Title: Specc1l (Cytospin-A) in Mus musculus

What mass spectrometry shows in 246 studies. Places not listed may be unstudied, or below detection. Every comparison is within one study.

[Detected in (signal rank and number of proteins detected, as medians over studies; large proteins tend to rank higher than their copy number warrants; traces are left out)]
- podocytes — no. 770 of 7400 (1 study)
- embryo head — no. 820 of 7400 (1 study)
- cortical GFP-negative cells — no. 760 of 3200 (1 study)
- cortical neurons (Mus musculus with West Nile virus) — no. 1000 of 4800 (1 study)
- colon epithelium (Mus musculus with Citrobacter rodentium) — no. 1100 of 6300 (1 study)
- B16-F10 cells — no. 1300 of 7400 (1 study)
- MII oocytes — no. 1100 of 5200 (3 studies, 810 to 1300)
- lung fibroblasts — no. 1300 of 7100 (1 study)
- MH22a cells — no. 1300 of 6300 (1 study)
- oocytes — no. 860 of 2800 (4 studies, 620 to 1500)
- pancreatic cancer cells — no. 1400 of 7100 (1 study)
- colon epithelial cells — no. 1400 of 6800 (3 studies, 790 to 2900)
- cortical astrocytes — no. 1300 of 6500 (1 study)
- fibroblasts — no. 1400 of 6400 (2 studies, 1000 to 1700)
- kidney glomerulus — no. 1600 of 8800 (1 study)
- mesangial cells — no. 1100 of 3500 (1 study)
- glomeruli — no. 1800 of 9700 (1 study)
- primary neurons — no. 1800 of 9200 (1 study)
- pericytes — no. 1400 of 5000 (1 study)
- late 1-cell embryo — no. 1400 of 5200 (2 studies)
- visceral adipose tissue — no. 1900 of 8700 (1 study)
- subcutaneous adipose tissue — no. 2100 of 8700 (1 study)
- cortical neurons — no. 1800 of 6000 (5 studies, 700 to 3800)
- ML-1 cells — no. 2000 of 7000 (1 study)
- bEnd.3 cells — no. 1700 of 5300 (2 studies, 1400 to 2100)
- mIMCD-3 cells — no. 1700 of 5100 (2 studies, 1100 to 2300)
- late 2-cell embryo — no. 1800 of 5200 (2 studies, 1600 to 1900)
- 1-cell embryo — no. 1200 of 2500 (1 study)
- full-grown oocytes — no. 1400 of 3200 (2 studies, 900 to 1900)
- posterior presomitic mesoderm — no. 2200 of 7400 (1 study)
- MIN6 cells — no. 1900 of 5600 (2 studies, 1400 to 2300)
- intestinal epithelial cells — no. 2200 of 7300 (1 study)
- E0771 cells — no. 2000 of 6000 (1 study)
- lung — no. 2000 of 5800 (17 studies, middle half 1300 to 2200)
- cardiac endothelial cells — no. 1200 of 2100 (1 study)
- hepatocytes — no. 2000 of 5800 (2 studies, 1900 to 2200)
- C2C12 myotubes — no. 2000 of 5400 (2 studies, 1800 to 2200)
- thoracic aorta — no. 2500 of 7900 (1 study)
- somites — no. 2500 of 7500 (1 study)
- testis — no. 2800 of 9600 (2 studies, 500 to 5100)
- dorsal root ganglion — no. 2600 of 7900 (3 studies, 1800 to 2700)
- glomerulus — no. 2400 of 6300 (3 studies, 2200 to 3500)
- iKras PDAC cells — no. 2200 of 5100 (1 study)
- striatum — no. 2700 of 8300 (2 studies, 2300 to 3200)
- embryonic fibroblasts — no. 2400 of 6400 (19 studies, middle half 1600 to 2800)
- anterior presomitic mesoderm — no. 2700 of 7500 (1 study)
- tenocytes — no. 2400 of 6200 (1 study)
- hepatoma cells — no. 2900 of 8600 (1 study)
- C2C12 cells — no. 2400 of 6100 (2 studies, 1900 to 2900)
- neocortex — no. 2200 of 5100 (1 study)
- LM3 cells — no. 2400 of 5800 (1 study)
- cerebral cortex — no. 2700 of 7000 (5 studies, 1700 to 4700)
- immortalized bone marrow-derived macrophages — no. 2100 of 4400 (1 study)
- NIH-3T3 cells — no. 2600 of 6200 (4 studies, 1900 to 2900)
- B cells — no. 2800 of 7500 (1 study)
- NSC-34 cells — no. 2600 of 6300 (1 study)
- astrocytes — no. 2700 of 6800 (2 studies, 2500 to 3000)
- oocytes and preimplantation embryos — no. 1700 of 2600 (1 study)
- glomerular endothelial cells — no. 2200 of 4000 (1 study)
- aorta — no. 2200 of 4000 (2 studies, 1900 to 2400)
- calvarial osteoblasts — no. 2400 of 4800 (1 study)
- CLU177 cells — no. 2200 of 4100 (1 study)
- cultured hippocampal neurons — no. 2300 of 4400 (1 study)
- muscle — no. 2100 of 3500 (1 study)
- kidney medullary cells — no. 2300 of 4200 (1 study)
- spleen — no. 3300 of 8500 (4 studies, 3000 to 5700)
- embryonic cerebral cortex — no. 2800 of 6200 (2 studies, 2600 to 3000)
- GT1-7 cells — no. 2300 of 4200 (1 study)
- muscle stem cells — no. 2800 of 5900 (2 studies, 2400 to 3300)
- spermatogonia — no. 3200 of 7300 (1 study)
- lung adenocarcinoma cells — no. 2800 of 5500 (1 study)
- intestine — no. 3400 of 7800 (2 studies, 3000 to 3700)
- head — no. 3000 of 5800 (1 study)
- cortico-hippocampal neurons — no. 2500 of 4000 (1 study)
- muscle-tendon junction — no. 2300 of 3400 (1 study)
- AML cells — no. 2900 of 5600 (1 study)
- MEF cells — no. 2900 of 5100 (1 study)
- hippocampal neurons — no. 3400 of 7300 (2 studies)
- pancreatic islets — no. 3700 of 8400 (3 studies, 2600 to 3800)
- diaphragm — no. 3100 of 6100 (1 study)
- N9 microglia — no. 3200 of 6300 (1 study)
- liver sinusoidal endothelial cells — no. 3300 of 6500 (1 study)
- brain — no. 3400 of 6900 (10 studies, middle half 3100 to 3800)
- alveolar type 2 cells — no. 2600 of 3700 (1 study)
- embryonic stem cells — no. 3400 of 6800 (7 studies, 960 to 5000)
- skin fibroblasts — no. 3100 of 5400 (1 study)
- small cell lung cancer cells — no. 3200 of 5700 (1 study)
- round spermatids — no. 3600 of 7000 (1 study)
- liver — no. 3500 of 6800 (12 studies, middle half 2700 to 4300)
- large intestine — no. 3700 of 7300 (1 study)
- kidney — no. 3500 of 6300 (8 studies, middle half 3000 to 4000)
- bone marrow-derived macrophages — no. 3900 of 8000 (2 studies, 3700 to 4200)
- CD8+ T cells — no. 3900 of 7700 (3 studies, 2900 to 4400)
- primary myoblasts — no. 3400 of 6000 (1 study)
- Th17 cells — no. 3400 of 6000 (1 study)
- IMG microglial cells — no. 3900 of 7700 (2 studies, 2100 to 5700)
- naive CD4+ T cells — no. 3000 of 4500 (1 study)
- thalamus — no. 4300 of 8800 (1 study)
- activated B cells — no. 4000 of 7800 (2 studies, 3600 to 4400)
- MutuDC cells — no. 3700 of 6400 (1 study)
- small intestine — no. 3600 of 6000 (2 studies, 2900 to 4200)
- sciatic nerve — no. 3800 of 6700 (4 studies, 2700 to 4300)
- heart — no. 3400 of 5400 (4 studies, 2300 to 4100)
- heart left ventricle — no. 3300 of 5100 (1 study)
- Hepa 1-6 cells — no. 4200 of 7800 (1 study)
- lung tumor — no. 3500 of 5500 (1 study)
- ovary — no. 3900 of 6900 (2 studies, 2500 to 5300)
- epididymal white adipose tissue — no. 3500 of 5500 (2 studies, 3100 to 3900)
- hippocampus — no. 4000 of 7000 (6 studies, 3000 to 5100)
- mast cells — no. 3900 of 6600 (1 study)
- cancer-associated fibroblasts — no. 3600 of 5500 (1 study)
- blood progenitor cells — no. 4400 of 8300 (1 study)
- pancreas — no. 4400 of 7900 (1 study)
- retina — no. 4000 of 6500 (2 studies, 3800 to 4200)
- forebrain — no. 4400 of 7600 (1 study)
- brain endothelial cells — no. 3800 of 5800 (2 studies, 2600 to 5000)
- microglia — no. 4200 of 6700 (6 studies, 1700 to 5400)
- cerebellum — no. 4000 of 6000 (1 study)
- spermatocytes — no. 4300 of 7000 (1 study)
- colon — no. 4900 of 8800 (3 studies, 3800 to 5400)
- Th2 cells — no. 4500 of 7200 (1 study)
- prefrontal cortex — no. 4200 of 6400 (1 study)
- skeletal muscle — no. 4300 of 6500 (3 studies, 2200 to 4500)
- spinal cord macrophages — no. 4900 of 8400 (1 study)
- cultured microglia — no. 4500 of 7000 (1 study)
- mini-oocytes — no. 4100 of 6000 (1 study)
- cardiac outflow tract — no. 4200 of 6200 (1 study)
- stomach — no. 4700 of 7700 (3 studies, 4000 to 5100)
- kidney tubules — no. 4500 of 6600 (1 study)
- gonadal white adipocytes — no. 5000 of 7600 (1 study)

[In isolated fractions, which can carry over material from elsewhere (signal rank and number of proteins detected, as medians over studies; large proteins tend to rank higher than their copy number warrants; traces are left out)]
- C2C12 cells, nucleus — no. 570 of 5800 (1 study)
- embryonic fibroblasts, chromatin gradient fraction 4 — no. 440 of 1900 (1 study)
- lung, nuclear extract — no. 1900 of 7400 (1 study)
- embryonic stem cells, nucleus — no. 1800 of 6700 (1 study)
- cerebral cortex, synaptoneurosomes — no. 2100 of 8600 (1 study)
- bone marrow, cytoplasm — no. 1900 of 7300 (1 study)
- brain microvessels, microvascular fragments — no. 2300 of 9100 (1 study)

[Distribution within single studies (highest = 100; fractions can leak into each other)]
- mesangial cells 100, glomerular endothelial cells 24, podocytes 9
- MII oocytes 100, late 1-cell embryo 81, late 2-cell embryo 54, 4-cell embryo 48, down to blastocyst 21
- lung 100, small intestine 52, skeletal muscle 46, large intestine 44, down to bone marrow 17
- dorsal root ganglion 100, dorsal spinal cord 36, sciatic nerve 30

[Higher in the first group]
- activated vs naive — primary B cells from mouse lymph nodes — 4.6x (n=3)
- LPS and IL-4 (24 h) vs naive — CD19+ B cells sorted from lymph nodes of adult C57BL/6 mice — 3.1x (n=3)
- anti-CD40 + IL-4 (40 h) vs naive — B cells purified from lymph nodes of adult C57BL/6 mice — 6.4x (n=3)
- anti-IgM (40 h) vs naive — B cells purified from lymph nodes of adult C57BL/6 mice — 3x (n=3)
- anti-IgM + anti-CD40 (40 h) vs naive — B cells purified from lymph nodes of adult C57BL/6 mice — 4.9x (n=3)
- anti-IgM + anti-CD40 + IL-4 (40 h) vs naive — B cells purified from lymph nodes of adult C57BL/6 mice — 5.6x (n=3)
- anti-IgM + IL-4 (40 h) vs naive — B cells purified from lymph nodes of adult C57BL/6 mice — 5.3x (n=3)
- Compound 27 Elovl1 inhibitor (5 days) vs vehicle — cytoplasmic fraction of bone marrow cells from INR leukemic mice co-cultured with bone marrow endothelial cells — 1.6x (n=3)
- CD3/CD28 activation for 24 h vs non-stimulated, empty vector — primary CD4+ T cells from mice transduced with an empty vector — 1.7x (n=4)
- CD3/CD28 activation for 48 h vs non-stimulated, empty vector — primary CD4+ T cells from mice transduced with an empty vector — 1.8x (n=4)
- CD3/CD28 stimulation for 48 h vs not stimulated, Foxk1 knockout — CD8+ T cells from wild-type mice — 2.4x (n=4)
- Citrobacter rodentium infection (14 days) vs uninfected, in epithelial Dhps-deleted mice — isolated colonic epithelial cells of mice — 17x (n=3)
- epithelial Dhps deletion vs floxed control, both infected with Citrobacter rodentium — isolated colonic epithelial cells of mice — 4.8x (n=3)
- wild-type C. rodentium-attached cells (6 dpi) vs uninfected — EpCAM+ colonic epithelial cells sorted from distal colon of C57BL/6 mice — 1.5x (n=3)
- CRM12 C. rodentium-attached cells (6 dpi) vs uninfected — EpCAM+ colonic epithelial cells sorted from distal colon of C57BL/6 mice — 1.5x (n=3)
- C. rodentium-attached vs non-attached cells, wild-type infection at 6 dpi — EpCAM+ colonic epithelial cells sorted from distal colon of C57BL/6 mice — 1.4x (n=3)
- 24 h of epiblast-like cell induction vs untreated — mouse embryonic stem cells (E14TG2a) differentiated towards epiblast-like cells — 2x (n=4)
- 48 h of epiblast-like cell induction vs untreated — mouse embryonic stem cells (E14TG2a) differentiated towards epiblast-like cells — 2.2x (n=4)
- CCl4 vs olive oil control — liver of male C57BL/6 mice — 1.4x (n=3)
- valinomycin vs vehicle — mouse NIH-3T3 fibroblasts — 2x (n=3)
- postnatal day 5 vs day 2 — oocytes isolated from mouse ovaries — 4.6x (n=6)
- postnatal day 15 vs day 10 — oocytes isolated from mouse ovaries — 1.5x (n=6)
- early diplotene vs late pachytene spermatocytes — sorted male germ cells from mouse testis — 2.5x (n=3)
- smooth muscle-specific LRP1 knockout vs wild type — superior mesenteric artery of 14-week-old mice — 3.4x (n=4)

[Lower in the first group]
- LPS plus dexamethasone vs LPS alone (24 h) — bone marrow-derived macrophages differentiated in vitro with M-CSF from C57BL/6J mice — 1.5x (n=4)
- 4 weeks vs 1 week of age — brain of C57BL/6J mice — 2.2x (n=9)
- CYLD-deficient vs wild-type, day 4 of reprogramming — mouse embryonic fibroblasts and early iPSC colonies during reprogramming with Yamanaka factors — 1.7x (n=3)
- day 3 vs day 0 of reprogramming, wild-type — mouse embryonic fibroblasts and early iPSC colonies during reprogramming with Yamanaka factors — 2.3x (n=3)
- day 3 vs day 0 of reprogramming, CYLD-deficient — mouse embryonic fibroblasts and early iPSC colonies during reprogramming with Yamanaka factors — 3.9x (n=3)
- Kras G12D induction (doxycycline 24 h) vs uninduced — RNA-crosslinked protein interface fraction (OOPS) of mouse iKras pancreatic ductal adenocarcinoma cells — 1.6x (n=6)
- Pam3CSK4 priming then transfected Kdo2-lipid A vs untreated — immortalized bone-marrow-derived macrophages from mice — 1.6x (n=3)
- Pam3CSK4 priming then transfected lipid IVa vs untreated — immortalized bone-marrow-derived macrophages from mice — 1.6x (n=3)
- late 2-cell embryo vs late 1-cell embryo — mouse oocytes and preimplantation embryos — 1.5x (n=3)
- NPLC0393 vs no NPLC0393, both with CCl4 — liver of male C57BL/6 mice — 1.3x (n=3)
- C26 tumour-bearing cachexia vs PBS control, both vehicle-treated — liver of adult male CD2F1 mice — 1.6x (n=4)
- osmotic stress (sucrose 450 mosm/L, 24 h) vs control medium, both Bpgm knockdown — mouse embryonic fibroblast (MEF) cells — 1.5x (n=5)
- Ndufs4 knockout vs non-targeting control — allograft tumors of mouse melanoma cells grown in C57BL/6 mice — 1.3x (n=4)
- 4F mini-oocytes (day 21) vs in vivo fully grown oocytes — oocyte-like cells (mini-oocytes) induced in culture from mouse embryonic stem cells vs fully grown oocytes collected from ovaries of mice — 5.9x (n=3)
- 8F mini-oocytes (day 21) vs in vivo fully grown oocytes — oocyte-like cells (mini-oocytes) induced in culture from mouse embryonic stem cells vs fully grown oocytes collected from ovaries of mice — 5.2x (n=3)
- valinomycin with oleic acid vs valinomycin alone — mouse NIH-3T3 fibroblasts — 2.1x (n=3)
- zygotene vs leptotene spermatocytes — sorted male germ cells from mouse testis — 2.1x (n=3)
- high-fat diet in low responders vs control diet — visceral white adipose tissue of adult male C57BL/6 mice — 1.9x (n=6)

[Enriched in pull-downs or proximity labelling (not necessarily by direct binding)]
- PKA phospho-substrate antibody pull-down vs IgG control — anti-PKA phospho-substrate (RRXS/T) pull-downs from wild-type mouse brain — quantified only in PKA substrate IP (n=4)
- AP-2 alpha immunoprecipitation vs control IgG immunoprecipitation — anti-AP-2 alpha and control IgG immunoprecipitates from cerebellum of 8-week-old wild-type mice — quantified only in AP-2 alpha IP (n=4)
- 3XFLAG-YAP pull-down vs 3XFLAG-Ruby pull-down — anti-FLAG pull-downs from conditionally immortalized mouse podocytes (hsMPs) expressing 3XFLAG-tagged protein — quantified only in YAP bait (n=5)
- 3XFLAG-TAZ pull-down vs 3XFLAG-Ruby pull-down — anti-FLAG pull-downs from conditionally immortalized mouse podocytes (hsMPs) expressing 3XFLAG-tagged protein — quantified only in TAZ bait (n=5)

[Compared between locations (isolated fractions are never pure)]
- GFP-positive interneurons vs GFP-negative cells, both from sham mice — Mus musculus — 9.6x lower (n=6)
- distal vs proximal colon epithelium — Mus musculus — 2.2x lower (n=4)
- dorsal spinal cord vs dorsal root ganglia — Mus musculus — 2.7x lower (n=6)
- kidney vs liver, ZT4 — Mus musculus nuclear extract — 1.7x higher (n=3)
- kidney vs liver, ZT7 — Mus musculus nuclear extract — 1.7x higher (n=3)
- lung vs liver, ZT7 — Mus musculus nuclear extract — 3.1x higher (n=3)
- lung vs liver, ZT10 — Mus musculus nuclear extract — 8.3x higher (n=3)
- mesangial cells vs endothelial cells — Mus musculus — 3.5x higher (n=5)
- nucleus vs whole cell input — mouse neural stem cells — 1.5x higher (n=4)
- podocytes vs endothelial cells — Mus musculus — 2.5x lower (n=5)

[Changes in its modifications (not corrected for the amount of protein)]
- S140 phosphorylation (Q2KN98): high KCl (56 mM, 5 min) vs low KCl (5.6 mM, 5 min) — cultured hippocampal neurons from mouse embryos (DIV21) — 1.7x higher (n=4)
- S156 phosphorylation (Q2KN98): Fgfr2 lacking exon 18 overexpression vs GFP — mouse NMuMG mammary epithelial cells stably expressing the indicated construct — quantified only in Fgfr2-dE18 (n=4)
- S385 phosphorylation (Q2KN98): chronic insulin vs untreated, both insulin-stimulated — mouse 3T3-L1 adipocytes differentiated in culture — 2.7x higher (n=4)
- S385 phosphorylation (Q2KN98): dexamethasone vs untreated, both unstimulated — mouse 3T3-L1 adipocytes differentiated in culture — 4.3x lower (n=4)
- S386 phosphorylation (Q2KN98): chronic insulin vs untreated, both insulin-stimulated — mouse 3T3-L1 adipocytes differentiated in culture — 2.6x higher (n=4)
- S386 phosphorylation (Q2KN98): dexamethasone vs untreated, both unstimulated — mouse 3T3-L1 adipocytes differentiated in culture — 3.3x lower (n=4)
- S386 phosphorylation (Q2KN98): 32 °C vs 37 °C, both in 350 mOsm/l medium — quiescent primary lung fibroblasts from mice, grown to confluence in culture — 1.5x higher (n=2)
- S390 phosphorylation (Q2KN98): antimycin A vs untreated, both insulin-stimulated — mouse 3T3-L1 adipocytes differentiated in culture — 2.1x lower (n=4)
- S833 phosphorylation (Q2KN98): dexamethasone vs untreated, both insulin-stimulated — mouse 3T3-L1 adipocytes differentiated in culture — 1.6x lower (n=4)
- S833 phosphorylation (Q2KN98): ruxolitinib and EPO vs EPO alone, wild-type JAK2 — mouse Ba/F3 pro-B cells expressing JAK2 — 1.9x lower (n=4)
- S833 phosphorylation (Q2KN98): 450 mOsm/l medium vs 350 mOsm/l control, both at 37 °C — quiescent primary lung fibroblasts from mice, grown to confluence in culture — 1.8x higher (n=2)
- S869 phosphorylation (Q2KN98): HBSS starvation (1 h) vs fed DMEM, in ULK1-re-expressing cells — ULK1/ULK2 double knockout mouse embryonic fibroblasts — 2.3x lower (n=5)
- S869 phosphorylation (Q2KN98): BVD-523 vs no inhibitor, Erk1 R84S, day 3 — mouse NIH3T3 cell clones stably expressing human Erk1 — 4.4x lower (n=3)
- S869 phosphorylation (Q2KN98): Fgfr2 lacking exon 18 overexpression vs GFP — mouse NMuMG mammary epithelial cells stably expressing the indicated construct — 1.7x higher (n=4)
- S888 phosphorylation (Q2KN98): day 3 vs day 1 after plating, wild-type Erk1 — mouse NIH3T3 cell clones stably expressing human Erk1 — 2.3x higher (n=3)
- S888 phosphorylation (Q2KN98): BVD-523 vs no inhibitor, wild-type Erk1, day 3 — mouse NIH3T3 cell clones stably expressing human Erk1 — 4x lower (n=3)
- S888 phosphorylation (Q2KN98): norepinephrine (30 min) vs untreated — isolated pancreatic islets of mice — 1.3x lower (n=3)
- S948 and/or S949 phosphorylation (Q2KN98): 32 °C vs 37 °C, both in 350 mOsm/l medium — quiescent primary lung fibroblasts from mice, grown to confluence in culture — 1.6x higher (n=2)
- Y909 phosphotyrosine (Q2KN98): Fgfr2 lacking exon 18 vs full-length Fgfr2 — mouse NMuMG mammary epithelial cells stably expressing the indicated construct — 1.7x higher (n=3)